LOC542285 (14-3-3-like protein), Zea mays

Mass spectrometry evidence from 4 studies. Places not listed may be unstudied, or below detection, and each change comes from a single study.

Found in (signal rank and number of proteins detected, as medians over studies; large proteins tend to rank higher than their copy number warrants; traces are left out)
embryo — no. 360 of 1700 (1 study)
leaf — no. 410 of 1400 (2 studies, 380 to 430)
root — no. 830 of 3100 (2 studies, 470 to 1200)
callus — no. 870 of 1400 (1 study)

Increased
leaves of popcorn maize seedlings of the osmotic-sensitive inbred line 1877-3; PEG osmotic stress vs control in sensitive line: 2x (n=3)
roots of greenhouse-grown maize plants inoculated with Andropogon virginicus soil rhizobiota; drought (40% field capacity) vs ambient moisture (80% field capacity), both with autoclaved inoculum: 1.5x (n=3)

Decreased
callus induced in culture from immature zygotic embryos of maize Tuxpeño VS-535 vs immature zygotic embryos of maize Tuxpeño VS-535; callus induced from immature embryo (one month) vs immature embryo: 2.9x (n=3)
callus induced in culture from mature zygotic embryos of maize Tuxpeño VS-535 vs mature zygotic embryos of maize Tuxpeño VS-535; callus induced from mature embryo (one month) vs mature embryo: 3.1x (n=3)